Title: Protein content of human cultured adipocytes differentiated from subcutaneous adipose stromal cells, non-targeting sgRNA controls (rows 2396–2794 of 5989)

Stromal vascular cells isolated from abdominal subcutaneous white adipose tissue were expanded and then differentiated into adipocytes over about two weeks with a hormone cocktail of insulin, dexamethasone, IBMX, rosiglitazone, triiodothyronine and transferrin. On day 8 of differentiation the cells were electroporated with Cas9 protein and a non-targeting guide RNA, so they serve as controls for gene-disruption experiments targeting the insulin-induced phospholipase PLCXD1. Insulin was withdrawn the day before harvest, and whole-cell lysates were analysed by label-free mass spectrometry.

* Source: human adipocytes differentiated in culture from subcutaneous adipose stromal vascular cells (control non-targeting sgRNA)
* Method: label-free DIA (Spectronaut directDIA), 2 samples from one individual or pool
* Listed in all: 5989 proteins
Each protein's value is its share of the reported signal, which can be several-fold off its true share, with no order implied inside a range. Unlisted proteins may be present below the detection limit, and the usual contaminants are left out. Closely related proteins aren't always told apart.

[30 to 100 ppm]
gene_name	protein_name
AAR2	Protein AAR2 homolog
AARS2	Alanine--tRNA ligase, mitochondrial
ABCB10	ATP-binding cassette sub-family B member 10, mitochondrial
ABCD3	ATP-binding cassette sub-family D member 3
ABCF2	ATP-binding cassette sub-family F member 2
ACOX2	Peroxisomal acyl-coenzyme A oxidase 2
ACOX3	Peroxisomal acyl-coenzyme A oxidase 3
ACSF3	Malonate--CoA ligase ACSF3, mitochondrial
ACSL4	Long-chain-fatty-acid--CoA ligase 4
ADAM12	Disintegrin and metalloproteinase domain-containing protein 12
ADAMTSL4	ADAMTS-like protein 4
ADD3	Gamma-adducin
ADPRS	ADP-ribosylhydrolase ARH3
AGL	Glycogen debranching enzyme
AGO2	Protein argonaute-2
AKAP9	A-kinase anchor protein 9
ALCAM	CD166 antigen
ALG12	Dol-P-Man:Man(7)GlcNAc(2)-PP-Dol alpha-1,6-mannosyltransferase
ALG2	Alpha-1,3/1,6-mannosyltransferase ALG2
ANAPC1	Anaphase-promoting complex subunit 1
ANKFY1	Rabankyrin-5
ANKZF1	tRNA endonuclease ANKZF1
ANTXR1	Anthrax toxin receptor 1
AOX1	Aldehyde oxidase
AP3B2	AP-3 complex subunit beta-2
APBB1IP	Amyloid beta A4 precursor protein-binding family B member 1-interacting protein
APOO	MICOS complex subunit MIC26
AQR	RNA helicase aquarius
ARFIP1	Arfaptin-1
ARHGEF17	Rho guanine nucleotide exchange factor 17
ARIH1	E3 ubiquitin-protein ligase ARIH1
ARMCX3	Armadillo repeat-containing X-linked protein 3
ARPIN	Arpin
ARRB1	Beta-arrestin-1
ATP6AP2	Isoform of O75787, ATPase H(+)-transporting lysosomal accessory protein 2
ATP6V1D	V-type proton ATPase subunit D
ATRX	Transcriptional regulator ATRX
ATXN2L	Ataxin-2-like protein
AUP1	Lipid droplet-regulating VLDL assembly factor AUP1
BABAM2	BRISC and BRCA1-A complex member 2
BCAS2	Pre-mRNA-splicing factor SPF27
BORCS5	BLOC-1-related complex subunit 5
BORCS6	BLOC-1-related complex subunit 6
BROX	BRO1 domain-containing protein BROX
C19orf25	UPF0449 protein C19orf25
C4orf33	UPF0462 protein C4orf33
CA5B	Carbonic anhydrase 5B, mitochondrial
CAPN5	Calpain-5
CASP3	Caspase-3
CBFB	Core-binding factor subunit beta
CCNY	Cyclin-Y
CD99	CD99 antigen
CDC42BPA	Serine/threonine-protein kinase MRCK alpha
CDC5L	Cell division cycle 5-like protein
CDIPT	CDP-diacylglycerol--inositol 3-phosphatidyltransferase
CDK4	Cyclin-dependent kinase 4
CHMP2A	Charged multivesicular body protein 2a
CHMP4B	Charged multivesicular body protein 4b
CHPF	Chondroitin sulfate synthase 2
CLASP1	CLIP-associating protein 1
CLCN7	H(+)/Cl(-) exchange transporter 7
CLINT1	Clathrin interactor 1
CLIP1	CAP-Gly domain-containing linker protein 1
CLMN	Calmin
CLTB	Clathrin light chain B
CNOT2	CCR4-NOT transcription complex subunit 2
CNOT9	CCR4-NOT transcription complex subunit 9
COG1	Conserved oligomeric Golgi complex subunit 1
COMT	Catechol O-methyltransferase
COPZ1	Coatomer subunit zeta-1
CPNE3	Copine-3
CPPED1	Serine/threonine-protein phosphatase CPPED1
CPSF7	Cleavage and polyadenylation specificity factor subunit 7
CUL4A	Cullin-4A
CYRIA	CYFIP-related Rac1 interactor A
D2HGDH	D-2-hydroxyglutarate dehydrogenase, mitochondrial
DAB2	Disabled homolog 2
DAP3	Small ribosomal subunit protein mS29
DCUN1D3	DCN1-like protein 3
DDX42	ATP-dependent RNA helicase DDX42
DECR2	Peroxisomal 2,4-dienoyl-CoA reductase [(3E)-enoyl-CoA-producing]
DHRS3	Short-chain dehydrogenase/reductase 3
DHRS7B	Dehydrogenase/reductase SDR family member 7B
DHRSX	Polyprenol dehydrogenase
DIAPH1	Protein diaphanous homolog 1
DLGAP4	Disks large-associated protein 4
DNAAF5	Dynein axonemal assembly factor 5
DNAJC10	DnaJ homolog subfamily C member 10
DNM1	Dynamin-1
DTD1	D-aminoacyl-tRNA deacylase 1
DTNBP1	Dysbindin
DUSP3	Dual specificity protein phosphatase 3
DYNC1LI1	Cytoplasmic dynein 1 light intermediate chain 1
ECM1	Extracellular matrix protein 1
EEPD1	Endonuclease/exonuclease/phosphatase family domain-containing protein 1
EFL1	Elongation factor-like GTPase 1
EIF2AK2	Interferon-induced, double-stranded RNA-activated protein kinase
EIF2D	Eukaryotic translation initiation factor 2D
EIF4B	Eukaryotic translation initiation factor 4B
EIF4E2	Eukaryotic translation initiation factor 4E type 2
EIF4G3	Isoform of O43432, Eukaryotic translation initiation factor 4 gamma 3
EIF4H	Eukaryotic translation initiation factor 4H
EIF5	Eukaryotic translation initiation factor 5
EML2	Echinoderm microtubule-associated protein-like 2
ENSA	Alpha-endosulfine
ERC1	ELKS/Rab6-interacting/CAST family member 1
ERCC2	General transcription and DNA repair factor IIH helicase subunit XPD
EXOC4	Exocyst complex component 4
EXOC5	Exocyst complex component 5
EXOSC5	Exosome complex component RRP46
EXOSC9	Exosome complex component RRP45
FADS1	Acyl-CoA (8-3)-desaturase
FAF1	FAS-associated factor 1
FARP1	FERM, ARHGEF and pleckstrin domain-containing protein 1
FHIP2A	FHF complex subunit HOOK interacting protein 2A
FKBP8	Peptidyl-prolyl cis-trans isomerase FKBP8
FLII	Protein flightless-1 homolog
FOXK1	Forkhead box protein K1
FRMD8	FERM domain-containing protein 8
FSTL1	Follistatin-related protein 1
FUT11	GDP-fucose protein O-fucosyltransferase 4
FXN	Frataxin, mitochondrial
FZD7	Frizzled-7
GABPA	GA-binding protein alpha chain
GALC	Galactocerebrosidase
GALK2	N-acetylgalactosamine kinase
GALM	Galactose mutarotase
GDPGP1	GDP-D-glucose phosphorylase 1
GEMIN6	Gem-associated protein 6
GGT7	Glutathione hydrolase 7
GLRX3	Glutaredoxin-3
GNPDA2	Glucosamine-6-phosphate deaminase 2
GOSR2	Isoform of O14653, Golgi SNAP receptor complex member 2
GPD1L	Glycerol-3-phosphate dehydrogenase 1-like protein
GSDME	Gasdermin-E
GSK3B	Glycogen synthase kinase-3 beta
GSTM4	Glutathione S-transferase Mu 4
GTF2F2	General transcription factor IIF subunit 2
GTF2I	General transcription factor II-I
HAX1	HCLS1-associated protein X-1
HDHD3	Haloacid dehalogenase-like hydrolase domain-containing protein 3
HECTD3	E3 ubiquitin-protein ligase HECTD3
HIP1R	Huntingtin-interacting protein 1-related protein
HS2ST1	Heparan sulfate 2-O-sulfotransferase 1
HSCB	Iron-sulfur cluster co-chaperone protein HscB
HSD11B2	11-beta-hydroxysteroid dehydrogenase type 2
HSDL1	Inactive hydroxysteroid dehydrogenase-like protein 1
HSPB7	Heat shock protein beta-7
HTRA2	Serine protease HTRA2, mitochondrial
HTRA3	Serine protease HTRA3
HYI	Putative hydroxypyruvate isomerase
IER3IP1	Immediate early response 3-interacting protein 1
IFT27	Intraflagellar transport protein 27 homolog
IGFBP3	Insulin-like growth factor-binding protein 3
IL6ST	Interleukin-6 receptor subunit beta
IMPACT	Protein IMPACT
INPP1	Inositol polyphosphate 1-phosphatase
INTS3	Integrator complex subunit 3
IPO4	Importin-4
IST1	IST1 homolog
ISYNA1	Inositol-3-phosphate synthase 1
ITCH	E3 ubiquitin-protein ligase Itchy homolog
ITGA2	Integrin alpha-2
ITIH5	Inter-alpha-trypsin inhibitor heavy chain H5
ITPR2	Inositol 1,4,5-trisphosphate-gated calcium channel ITPR2
KCNAB2	Voltage-gated potassium channel subunit beta-2
KCTD9	BTB/POZ domain-containing protein KCTD9
KDELR2	ER lumen protein-retaining receptor 2
KDELR3	ER lumen protein-retaining receptor 3
KIF3B	Kinesin-like protein KIF3B
KLC4	Kinesin light chain 4
KPNA3	Importin subunit alpha-4
L3HYPDH	Trans-3-hydroxy-L-proline dehydratase
LAMC1	Laminin subunit gamma-1
LAS1L	Ribosomal biogenesis protein LAS1L
LCLAT1	Lysocardiolipin acyltransferase 1
LGALS12	Galectin-12
LMAN2L	VIP36-like protein
LMF1	Lipase maturation factor 1
LRIG1	Leucine-rich repeats and immunoglobulin-like domains protein 1
LSG1	Large subunit GTPase 1 homolog
LSM12	Protein LSM12
LSM2	U6 snRNA-associated Sm-like protein LSm2
LSM6	U6 snRNA-associated Sm-like protein LSm6
LUZP1	Leucine zipper protein 1
MACF1	Isoform of Q9UPN3, Microtubule-actin cross-linking factor 1, isoforms 1/2/3/5
MACROH2A2	Core histone macro-H2A.2
MANEA	Glycoprotein endo-alpha-1,2-mannosidase
MAP2K1	Dual specificity mitogen-activated protein kinase kinase 1
MAP2K4	Dual specificity mitogen-activated protein kinase kinase 4
MAP3K3	Mitogen-activated protein kinase kinase kinase 3
MAP7D1	MAP7 domain-containing protein 1
MAPK7	Mitogen-activated protein kinase 7
MARK2	Serine/threonine-protein kinase MARK2
MCAT	Malonyl-CoA-acyl carrier protein transacylase, mitochondrial
MCUB	Calcium uniporter regulatory subunit MCUb, mitochondrial
MED28	Mediator of RNA polymerase II transcription subunit 28
METAP2	Methionine aminopeptidase 2
METTL13	eEF1A lysine and N-terminal methyltransferase
MFN2	Mitofusin-2
MFSD10	Major facilitator superfamily domain-containing protein 10
MIA3	Transport and Golgi organization protein 1 homolog
MIOS	GATOR2 complex protein MIOS
MKRN2	E3 ubiquitin-protein ligase makorin-2
MOCS2	Molybdopterin synthase catalytic subunit
MON2	Protein MON2 homolog
MOV10	Helicase MOV-10
MPPE1	Metallophosphoesterase 1
MRE11	Double-strand break repair protein MRE11
MROH1	Maestro heat-like repeat-containing protein family member 1
MRPL23	Large ribosomal subunit protein uL23m
MRPL28	Large ribosomal subunit protein bL28m
MRPL9	Large ribosomal subunit protein bL9m
MRPS16	Small ribosomal subunit protein bS16m
MRPS18A	Large ribosomal subunit protein mL66
MRPS34	Small ribosomal subunit protein mS34
MTFP1	Mitochondrial fission process protein 1
MTMR9	Myotubularin-related protein 9
MYO18A	Unconventional myosin-XVIIIa
NASP	Nuclear autoantigenic sperm protein
NBEAL1	Neurobeachin-like protein 1
NCK1	SH2/SH3 adapter protein NCK1
NCOA7	Nuclear receptor coactivator 7
NDUFB5	NADH dehydrogenase [ubiquinone] 1 beta subcomplex subunit 5, mitochondrial
NEK6	Serine/threonine-protein kinase Nek6
NF1	Neurofibromin
NID2	Nidogen-2
NIF3L1	NIF3-like protein 1
NIP7	60S ribosome subunit biogenesis protein NIP7 homolog
NME4	Nucleoside diphosphate kinase, mitochondrial
NMRK1	Nicotinamide riboside kinase 1
NOL3	Nucleolar protein 3
NT5C	5'(3')-deoxyribonucleotidase, cytosolic type
NTPCR	Cancer-related nucleoside-triphosphatase
NUCB1	Nucleobindin-1
NUDC	Nuclear migration protein nudC
NUDCD1	NudC domain-containing protein 1
NUMA1	Nuclear mitotic apparatus protein 1
NUP214	Nuclear pore complex protein Nup214
NUP50	Nuclear pore complex protein Nup50
OSBPL3	Oxysterol-binding protein-related protein 3
PAICS	Bifunctional phosphoribosylaminoimidazole carboxylase/phosphoribosylaminoimidazole succinocarboxamide synthetase
PAIP1	Polyadenylate-binding protein-interacting protein 1
PALM	Paralemmin-1
PAPSS2	Bifunctional 3'-phosphoadenosine 5'-phosphosulfate synthase 2
PARG	Poly(ADP-ribose) glycohydrolase
PCNT	Pericentrin
PDGFRA	Platelet-derived growth factor receptor alpha
PDPK1	3-phosphoinositide-dependent protein kinase 1
PES1	Pescadillo homolog
PEX14	Peroxisomal membrane protein PEX14
PEX16	Peroxisomal membrane protein PEX16
PFDN4	Prefoldin subunit 4
PHKA2	Phosphorylase b kinase regulatory subunit alpha, liver isoform
PHLDA3	Pleckstrin homology-like domain family A member 3
PIK3C2A	Phosphatidylinositol 4-phosphate 3-kinase C2 domain-containing subunit alpha
PIN4	Peptidyl-prolyl cis-trans isomerase NIMA-interacting 4
PIR	Pirin
PLA2G15	Lysosomal phospholipase A and acyltransferase
PLAAT3	Phospholipase A and acyltransferase 3
PLEKHA5	Pleckstrin homology domain-containing family A member 5
PMPCB	Mitochondrial-processing peptidase subunit beta
PNPLA2	Patatin-like phospholipase domain-containing protein 2
PNPLA6	Patatin-like phospholipase domain-containing protein 6
POLR2H	DNA-directed RNA polymerases I, II, and III subunit RPABC3
PPCS	Phosphopantothenate--cysteine ligase
PRKACA	cAMP-dependent protein kinase catalytic subunit alpha
PRXL2C	Peroxiredoxin-like 2C
PSMC5	26S proteasome regulatory subunit 8
PSMG1	Proteasome assembly chaperone 1
PTMA	Prothymosin alpha
PTPRA	Receptor-type tyrosine-protein phosphatase alpha
PXN	Paxillin
RAB23	Ras-related protein Rab-23
RAB32	Ras-related protein Rab-32
RABL3	Rab-like protein 3
RAC1	Ras-related C3 botulinum toxin substrate 1
RANBP2	E3 SUMO-protein ligase RanBP2
RBKS	Ribokinase
RBM3	RNA-binding protein 3
RCOR1	REST corepressor 1
RDH10	Retinol dehydrogenase 10
REEP3	Receptor expression-enhancing protein 3
REXO2	Oligoribonuclease, mitochondrial
RHBDD3	Rhomboid domain-containing protein 3
RIDA	2-iminobutanoate/2-iminopropanoate deaminase
RNASEH2A	Ribonuclease H2 subunit A
RNASET2	Ribonuclease T2
RNF14	E3 ubiquitin-protein ligase RNF14
RPA2	Replication protein A 32 kDa subunit
RPS4Y1	Small ribosomal subunit protein eS4, Y isoform 1
RTN4IP1	NAD(P)H oxidoreductase RTN4IP1, mitochondrial
S100A13	Protein S100-A13
SAFB2	Scaffold attachment factor B2
SASH1	SAM and SH3 domain-containing protein 1
SAT2	Thialysine N-epsilon-acetyltransferase
SCRIB	Protein scribble homolog
SDSL	Serine dehydratase-like
SEC23A	Protein transport protein Sec23A
SELENOM	Selenoprotein M
SEMA3C	Semaphorin-3C
SEMA3G	Semaphorin-3G
SEPHS1	Selenide, water dikinase 1
SERPINB8	Serpin B8
SERPINB9	Serpin B9
SGCB	Beta-sarcoglycan
SGCE	Epsilon-sarcoglycan
SGTA	Small glutamine-rich tetratricopeptide repeat-containing protein alpha
SIRT2	NAD-dependent protein deacetylase sirtuin-2
SKIC3	Superkiller complex protein 3
SLC12A9	Solute carrier family 12 member 9
SMAD5	Mothers against decapentaplegic homolog 5
SMG1	Serine/threonine-protein kinase SMG1
SMG8	Nonsense-mediated mRNA decay factor SMG8
SMIM12	Small integral membrane protein 12
SMS	Spermine synthase
SNAP29	Synaptosomal-associated protein 29
SNAPIN	SNARE-associated protein Snapin
SNW1	SNW domain-containing protein 1
SNX15	Sorting nexin-15
SNX17	Sorting nexin-17
SNX33	Sorting nexin-33
SON	Protein SON
SPG21	Maspardin
SRGAP2	Isoform of O75044, SLIT-ROBO Rho GTPase-activating protein 2
SRP14	Signal recognition particle 14 kDa protein
SRPRB	Signal recognition particle receptor subunit beta
SRR	Serine racemase
SRRM2	Serine/arginine repetitive matrix protein 2
SRSF4	Serine/arginine-rich splicing factor 4
SRSF6	Serine/arginine-rich splicing factor 6
STAT2	Signal transducer and activator of transcription 2
STOML2	Stomatin-like protein 2, mitochondrial
STT3B	Dolichyl-diphosphooligosaccharide--protein glycosyltransferase subunit STT3B
STX18	Syntaxin-18
STX8	Syntaxin-8
STXBP3	Syntaxin-binding protein 3
STXBP5	Syntaxin-binding protein 5
SUGT1	Protein SGT1 homolog
SUOX	Sulfite oxidase, mitochondrial
SUPT16H	FACT complex subunit SPT16
SUPT6H	Transcription elongation factor SPT6
SUPV3L1	ATP-dependent RNA helicase SUPV3L1, mitochondrial
SYNC	Syncoilin
TBCD	Tubulin-specific chaperone D
TELO2	Telomere length regulation protein TEL2 homolog
TFAM	Transcription factor A, mitochondrial
THBS1	Thrombospondin-1
TIMM44	Mitochondrial import inner membrane translocase subunit TIM44
TJAP1	Tight junction-associated protein 1
TJP1	Tight junction protein 1
TK2	Thymidine kinase 2, mitochondrial
TM9SF4	Transmembrane 9 superfamily member 4
TMEM119	Transmembrane protein 119
TMEM201	Transmembrane protein 201
TMEM70	Transmembrane protein 70, mitochondrial
TMX2	Thioredoxin-related transmembrane protein 2
TOM1L2	TOM1-like protein 2
TOMM40	Mitochondrial import receptor subunit TOM40 homolog
TOP1	DNA topoisomerase 1
TOR1B	Torsin-1B
TP53BP1	TP53-binding protein 1
TPM1	Isoform of P09493, Tropomyosin 1 (Alpha), isoform CRA_f
TRADD	Tumor necrosis factor receptor type 1-associated DEATH domain protein
TRAPPC2/TRAPPC2B	Trafficking protein particle complex subunit 2
TRAPPC3	Trafficking protein particle complex subunit 3
TRIM5	Tripartite motif-containing protein 5
TRIP4	Activating signal cointegrator 1
TRMT10C	tRNA methyltransferase 10 homolog C
TSG101	Tumor susceptibility gene 101 protein
TTC38	Tetratricopeptide repeat protein 38
TTLL12	Tubulin--tyrosine ligase-like protein 12
UBA3	NEDD8-activating enzyme E1 catalytic subunit
UBE2G1	Ubiquitin-conjugating enzyme E2 G1
UBE2J1	Ubiquitin-conjugating enzyme E2 J1
UBE2O	(E3-independent) E2 ubiquitin-conjugating enzyme
UBLCP1	Ubiquitin-like domain-containing CTD phosphatase 1
UBTD2	Ubiquitin domain-containing protein 2
UBTF	Nucleolar transcription factor 1
URI1	Unconventional prefoldin RPB5 interactor 1
USP8	Ubiquitin carboxyl-terminal hydrolase 8
VPS13C	Intermembrane lipid transfer protein VPS13C
VPS26C	Vacuolar protein sorting-associated protein 26C
VPS41	Vacuolar protein sorting-associated protein 41 homolog
VPS4B	Vacuolar protein sorting-associated protein 4B
VWA8	von Willebrand factor A domain-containing protein 8
WASH3P/WASH2P	Putative WAS protein family homolog 3
WASL	Actin nucleation-promoting factor WASL
WDR48	WD repeat-containing protein 48
XPO7	Exportin-7
YPEL5	Protein yippee-like 5
ZC3H7A	Zinc finger CCCH domain-containing protein 7A
ZC3HAV1L	Zinc finger CCCH-type antiviral protein 1-like
ZCCHC24	Zinc finger CCHC domain-containing protein 24
ZFAND6	AN1-type zinc finger protein 6
ZNF622	Cytoplasmic 60S subunit biogenesis factor ZNF622
ZNRD2	Protein ZNRD2
ZW10	Centromere/kinetochore protein zw10 homolog
ZZEF1	Zinc finger ZZ-type and EF-hand domain-containing protein 1